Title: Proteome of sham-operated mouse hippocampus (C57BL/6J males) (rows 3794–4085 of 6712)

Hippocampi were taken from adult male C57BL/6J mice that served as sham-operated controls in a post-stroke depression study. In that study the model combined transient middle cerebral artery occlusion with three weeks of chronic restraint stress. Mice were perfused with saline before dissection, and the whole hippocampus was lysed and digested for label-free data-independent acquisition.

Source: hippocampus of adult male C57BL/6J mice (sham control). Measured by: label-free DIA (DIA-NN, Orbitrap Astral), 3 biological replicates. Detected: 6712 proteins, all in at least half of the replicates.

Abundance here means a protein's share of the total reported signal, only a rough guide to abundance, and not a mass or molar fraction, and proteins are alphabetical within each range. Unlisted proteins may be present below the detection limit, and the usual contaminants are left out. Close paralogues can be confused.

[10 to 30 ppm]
- 2810459M11Rik C2orf72-like C-terminal domain-containing protein
- 5031439G07Rik RIKEN cDNA 5031439G07 gene
- Aamp Angio-associated migratory protein
- Abraxas2 BRISC complex subunit Abraxas 2
- Ache Acetylcholinesterase
- Acox1 Peroxisomal acyl-coenzyme A oxidase 1
- Adcy2 Adenylate cyclase type 2
- Adcy5 Adenylate cyclase type 5
- Adgrl2 Adhesion G protein-coupled receptor L2
- Adnp Activity-dependent neuroprotector homeobox protein
- Ahnak2 AHNAK nucleoprotein 2
- Akt2 RAC-beta serine/threonine-protein kinase
- Alpl Alkaline phosphatase, tissue-nonspecific isozyme
- Amfr E3 ubiquitin-protein ligase AMFR
- Amt Aminomethyltransferase, mitochondrial
- Apc2 Adenomatous polyposis coli protein 2
- Apip Methylthioribulose-1-phosphate dehydratase
- Araf Serine/threonine-protein kinase A-Raf
- Arfgap2 ADP-ribosylation factor GTPase-activating protein 2
- Arid1a AT-rich interactive domain-containing protein 1A
- Arl5a ADP-ribosylation factor-like protein 5A
- Asphd2 Aspartate beta-hydroxylase domain-containing protein 2
- Atg5 Autophagy protein 5
- Atp2c1 Calcium-transporting ATPase type 2C member 1
- Aup1 Lipid droplet-regulating VLDL assembly factor AUP1
- Bcl7b B-cell CLL/lymphoma 7 protein family member B
- Becn1 Beclin-1
- Bltp3b Bridge-like lipid transfer protein family member 3B
- Bmpr2 Bone morphogenetic protein receptor type-2
- Bnip3l BCL2/adenovirus E1B 19 kDa protein-interacting protein 3-like
- Bok Bcl-2-related ovarian killer protein
- Bpnt2 Golgi-resident adenosine 3',5'-bisphosphate 3'-phosphatase
- Brinp2 BMP/retinoic acid-inducible neural-specific protein 2
- Bscl2 Seipin
- C5 Complement C5
- Ca7 Carbonic anhydrase 7
- Cacna1b Voltage-dependent N-type calcium channel subunit alpha-1B
- Carmil1 F-actin-uncapping protein LRRC16A
- Caskin2 Caskin-2
- Cc2d1a Coiled-coil and C2 domain-containing protein 1A
- Ccar1 Cell division cycle and apoptosis regulator protein 1
- Ccdc124 Coiled-coil domain-containing protein 124
- Ccdc51 Mitochondrial potassium channel
- Ccdc90b Coiled-coil domain-containing protein 90B, mitochondrial
- Ccdc91 Coiled-coil domain-containing protein 91
- Ccz1 Vacuolar fusion protein CCZ1 homolog
- Cdk16 Cyclin-dependent kinase 16
- Cdk18 Cyclin-dependent kinase 18
- Cdk5rap3 CDK5 regulatory subunit-associated protein 3
- Cend1 Cell cycle exit and neuronal differentiation protein 1
- Chdh Choline dehydrogenase, mitochondrial
- Chek1 Serine/threonine-protein kinase Chk1
- Chgb Secretogranin-1
- Chid1 Chitinase domain-containing protein 1
- Chn1 N-chimaerin
- Clcn2 Chloride channel protein 2
- Clec16a Protein CLEC16A
- Clock Circadian locomoter output cycles protein kaput
- Clptm1 Putative lipid scramblase CLPTM1
- Cmtr1 Cap-specific mRNA (nucleoside-2'-O-)-methyltransferase 1
- Coa3 Cytochrome c oxidase assembly factor 3 homolog, mitochondrial
- Coch Cochlin
- Cog6 Conserved oligomeric Golgi complex subunit 6
- Commd8 COMM domain-containing protein 8
- Coq4 Ubiquinone biosynthesis protein COQ4 homolog, mitochondrial
- Csmd2 CUB and Sushi multiple domains 2
- Cyp51a1 Lanosterol 14-alpha demethylase
- Cyth3 Cytohesin-3
- Ddx23 RNA helicase
- Dennd10 DENN domain-containing protein 10
- Dennd4b DENN domain-containing protein 4B
- Dkc1 H/ACA ribonucleoprotein complex subunit DKC1
- Dmxl1 DmX-like protein 1
- Dnajc13 DnaJ heat shock protein family (Hsp40) member C13
- Doc2a Double C2-like domain-containing protein alpha
- Dock11 Dedicator of cytokinesis protein 11
- Dop1a Protein DOP1A
- Dstyk Dual serine/threonine and tyrosine protein kinase
- Edil3 EGF-like repeat and discoidin I-like domain-containing protein 3
- Enpp2 Autotaxin
- Epb41 Protein 4.1
- Ergic3 Endoplasmic reticulum-Golgi intermediate compartment protein 3
- Eva1a Protein eva-1 homolog A
- Fads2 Acyl-CoA 6-desaturase
- Fam151b Protein FAM151B
- Fam219a Protein FAM219A
- Fam98c Family with sequence similarity 98, member C
- Fbxl15 F-box/LRR-repeat protein 15
- Fcsk L-fucose kinase
- Fgf13 Fibroblast growth factor 13
- Fgfr3 Fibroblast growth factor receptor 3
- Fhip2a FHF complex subunit HOOK interacting protein 2A
- Fmn2 Formin-2
- Fundc2 FUN14 domain-containing protein 2
- Gar1 H/ACA ribonucleoprotein complex subunit 1
- Gatm Glycine amidinotransferase, mitochondrial
- Gc Vitamin D-binding protein
- Ggt1 Glutathione hydrolase 1 proenzyme
- Gigyf2 GRB10-interacting GYF protein 2
- Gjc3 Gap junction gamma-3 protein
- Gm2a Ganglioside GM2 activator
- Gmpr2 GMP reductase 2
- Gopc Golgi-associated PDZ and coiled-coil motif-containing protein
- Gorasp1 Golgi reassembly-stacking protein 1
- Gramd1b Protein Aster-B
- Gria4 Glutamate receptor 4
- Gsdme Gasdermin-E
- Gstt1 Glutathione S-transferase theta-1
- Hapln2 Hyaluronan and proteoglycan link protein 2
- Hdgfl2 Hepatoma-derived growth factor-related protein 2
- Hectd3 E3 ubiquitin-protein ligase HECTD3
- Herc2 E3 ubiquitin-protein ligase HERC2
- Hip1 Huntingtin-interacting protein 1
- Hmgcs2 Hydroxymethylglutaryl-CoA synthase, mitochondrial
- Hmgn5 High mobility group nucleosome-binding domain-containing protein 5
- Htatsf1 17S U2 SnRNP complex component HTATSF1
- Igbp1 Immunoglobulin-binding protein 1
- Igf1r Insulin-like growth factor 1 receptor
- Igkv10-96 Immunoglobulin kappa variable 10-96
- Igkv14-111 Immunoglobulin kappa variable 14-111
- Ik Protein Red
- Inpp5f Phosphatidylinositide phosphatase SAC2
- Iqgap1 Ras GTPase-activating-like protein IQGAP1
- Irgm1 Immunity-related GTPase family M protein 1
- Itih3 Inter-alpha-trypsin inhibitor heavy chain H3
- Itpk1 Inositol-tetrakisphosphate 1-kinase
- Jak1 Tyrosine-protein kinase JAK1
- Jph4 Junctophilin-4
- Kcnab3 NADP-dependent oxidoreductase domain-containing protein
- Kcnc3 Voltage-gated potassium channel KCNC3
- Kctd6 BTB/POZ domain-containing protein KCTD6
- Lamp5 Lysosome-associated membrane glycoprotein 5
- Lingo2 Leucine-rich repeat and immunoglobulin-like domain-containing nogo receptor-interacting protein 2
- Lman1 Protein ERGIC-53
- Lpin2 Phosphatidate phosphatase LPIN2
- Lrch3 DISP complex protein LRCH3
- Lrfn2 Leucine-rich repeat and fibronectin type-III domain-containing protein 2
- Lrp1b Low-density lipoprotein receptor-related protein 1B
- Lrrc20 Leucine-rich repeat-containing protein 20
- Lrrfip1 Leucine rich repeat (in FLII) interacting protein 1
- Lrrtm4 Leucine-rich repeat transmembrane neuronal protein 4
- Lrsam1 E3 ubiquitin-protein ligase LRSAM1
- Lyn Tyrosine-protein kinase Lyn
- Maea E3 ubiquitin-protein transferase MAEA
- Map9 Microtubule-associated protein 9
- Matn4 Matrilin-4
- Mbnl2 Muscleblind-like protein 2
- Mcrip1 Mapk-regulated corepressor-interacting protein 1
- Mical1 [F-actin]-monooxygenase MICAL1
- Mindy1 Ubiquitin carboxyl-terminal hydrolase MINDY-1
- Mocs2 Molybdopterin synthase catalytic subunit
- Mpdz Multiple PDZ domain protein
- Mrpl17 Large ribosomal subunit protein bL17m
- Mrps5 Small ribosomal subunit protein uS5m
- Mrps6 Small ribosomal subunit protein bS6m
- Msi2 RNA-binding protein Musashi homolog 2
- Mtm1 Myotubularin
- Mtmr10 Myotubularin-related protein 10
- Mtmr3 Phosphatidylinositol-3,5-bisphosphate 3-phosphatase MTMR3
- Mtus2 Microtubule-associated tumor suppressor candidate 2 homolog
- Mup2 Major urinary protein 2
- Mycbp2 E3 ubiquitin-protein ligase MYCBP2
- Nat8l N-acetylaspartate synthetase
- Nell2 Protein kinase C-binding protein NELL2
- Nf2 Merlin
- Niban2 Protein Niban 2
- Nt5c1a Cytosolic 5'-nucleotidase 1A
- Nubp2 Cytosolic Fe-S cluster assembly factor NUBP2
- Nup155 Nuclear pore complex protein Nup155
- Ocln Occludin
- Olfm2 Noelin-2
- Osbp2 Oxysterol-binding protein 2
- Otud7b OTU domain-containing protein 7B
- Pag1 Phosphoprotein associated with glycosphingolipid-enriched microdomains 1
- Palmd Palmdelphin
- Pals1 Protein PALS1
- Pank4 4'-phosphopantetheine phosphatase
- Pbx1 Pre-B-cell leukemia transcription factor 1
- Pcdhga12 Protocadherin gamma A12
- Pcna Proliferating cell nuclear antigen
- Pdcl3 Phosducin-like protein 3
- Pde4a 3',5'-cyclic-AMP phosphodiesterase 4A
- Pdlim1 PDZ and LIM domain protein 1
- Phkg1 Phosphorylase b kinase gamma catalytic chain, skeletal muscle/heart isoform
- Pisd Phosphatidylserine decarboxylase proenzyme, mitochondrial
- Pkp2 Plakophilin-2
- Plekha5 Pleckstrin homology domain containing, family A member 5
- Plekha6 Pleckstrin homology domain-containing family A member 6
- Plxna2 Plexin-A2
- Pnn Pinin
- Polr2h DNA-directed RNA polymerases I, II, and III subunit RPABC3
- Ppp1r14c Protein phosphatase 1 regulatory subunit 14C
- Prelid3a PRELI domain containing protein 3A
- Prkcd Protein kinase C delta type
- Prom1 Prominin-1
- Prpf3 U4/U6 small nuclear ribonucleoprotein Prp3
- Prpf4 U4/U6 small nuclear ribonucleoprotein Prp4
- Ptpmt1 Phosphatidylglycerophosphatase and protein-tyrosine phosphatase 1
- Pxk PX domain-containing protein kinase-like protein
- Rab26 Ras-related protein Rab-26
- Rab33a Ras-related protein Rab-33A
- Rab9b Ras-related protein Rab-9B
- Ralyl RNA-binding Raly-like protein
- Ranbp9 Ran-binding protein 9
- Rars2 Probable arginine--tRNA ligase, mitochondrial
- Rbm17 Splicing factor 45
- Rbm4b RNA-binding protein 4B
- Rcan1 Calcipressin-1
- Rfx3 Transcription factor RFX3
- Rgs10 Regulator of G-protein signaling 10
- Rimoc1 RAB7A-interacting MON1-CCZ1 complex subunit 1
- Ripor1 Rho family-interacting cell polarization regulator 1
- Rnf11 RING finger protein 11
- Rnf126 E3 ubiquitin-protein ligase RNF126
- Rnf141 RING finger protein 141
- Rpa1 Replication protein A 70 kDa DNA-binding subunit
- Rpa2 Replication protein A 32 kDa subunit
- Rps6kb1 Ribosomal protein S6 kinase beta-1
- Rwdd4 RWD domain-containing protein 4
- S100a16 Protein S100-A16
- Samhd1 Deoxynucleoside triphosphate triphosphohydrolase SAMHD1
- Sart1 U4/U6.U5 tri-snRNP-associated protein 1
- Sec11c Signal peptidase complex catalytic subunit SEC11C
- Sephs2 Selenide, water dikinase 2
- Sf3b4 Splicing factor 3B subunit 4
- Slc25a31 ADP/ATP translocase 4
- Slc30a1 Proton-coupled zinc antiporter SLC30A1
- Slc33a1 Acetyl-coenzyme A transporter 1
- Slc39a12 Zinc transporter ZIP12
- Slc4a8 Electroneutral sodium bicarbonate exchanger 1
- Smarca5 SWI/SNF-related matrix-associated actin-dependent regulator of chromatin subfamily A member 5
- Smc3 Structural maintenance of chromosomes protein 3
- Smcr8 Guanine nucleotide exchange protein SMCR8
- Snx25 Sorting nexin-25
- Sod3 Extracellular superoxide dismutase [Cu-Zn]
- Spcs1 Signal peptidase complex subunit 1
- Specc1l Cytospin-A
- Spire1 Protein spire homolog 1
- Spock1 Testican-1
- Sra1 Steroid receptor RNA activator 1
- Srp14 Signal recognition particle 14 kDa protein
- Srrm1 Serine/arginine repetitive matrix protein 1
- Srsf11 Serine and arginine-rich splicing factor 11
- Stard7 StAR-related lipid transfer protein 7, mitochondrial
- Stmn2 Stathmin-2
- Stmn3 Stathmin-3
- Supt4h1a/Supt4h1b Transcription elongation factor SPT4-A
- Sytl2 Synaptotagmin-like protein 2
- Tacc2 Transforming acidic coiled-coil-containing protein 2
- Tamalin General receptor for phosphoinositides 1-associated scaffold protein
- Tbc1d22b TBC1 domain family, member 22B
- Tbcd Tubulin-specific chaperone D
- Tbrg4 FAST kinase domain-containing protein 4
- Tdrp Testis development-related protein
- Tma7 Translation machinery-associated protein 7
- Tmcc2 Transmembrane and coiled-coil domains protein 2
- Tmco1 Calcium load-activated calcium channel
- Tmed5 Transmembrane emp24 domain-containing protein 5
- Tmed8 Protein TMED8
- Tmem106b Transmembrane protein 106B
- Tmem68 DGAT1/2-independent enzyme synthesizing storage lipids
- Tmub1 Transmembrane and ubiquitin-like domain-containing protein 1
- Tph2 Tryptophan 5-hydroxylase 2
- Trim36 E3 ubiquitin-protein ligase Trim36
- Tsc1 Hamartin
- Ttc19 Tetratricopeptide repeat protein 19, mitochondrial
- Ttc38 Tetratricopeptide repeat protein 38
- Ttc39c Tetratricopeptide repeat protein 39C
- Ube2j1 Ubiquitin-conjugating enzyme E2 J1
- Ube2q1 Ubiquitin-conjugating enzyme E2 Q1
- Ubqln1 Ubiquilin-1
- Ubxn4 UBX domain-containing protein 4
- Ubxn7 UBX domain-containing protein 7
- Unc119b Protein unc-119 homolog B
- Usp11 Ubiquitin carboxyl-terminal hydrolase 11
- Usp32 Ubiquitin carboxyl-terminal hydrolase 32
- Vamp3 Vesicle-associated membrane protein 3
- Vars2 Valine--tRNA ligase, mitochondrial
- Vps28 Vacuolar protein sorting-associated protein 28 homolog
- Washc5 WASH complex subunit 5
- Wdfy4 WD repeat- and FYVE domain-containing protein 4
- Wwox WW domain-containing oxidoreductase
- Xkr5 XK-related protein 5
- Xpnpep3 Xaa-Pro aminopeptidase 3
- Xrn2 5'-3' exoribonuclease 2
- Yes1 Tyrosine-protein kinase Yes
- Yrdc Threonylcarbamoyl-AMP synthase
- Zbtb18 Zinc finger and BTB domain-containing protein 18
- Zc3h15 Zinc finger CCCH domain-containing protein 15
- Zdhhc5 Palmitoyltransferase ZDHHC5
- Zmpste24 CAAX prenyl protease 1 homolog
- Zmynd8 MKIAA1125 protein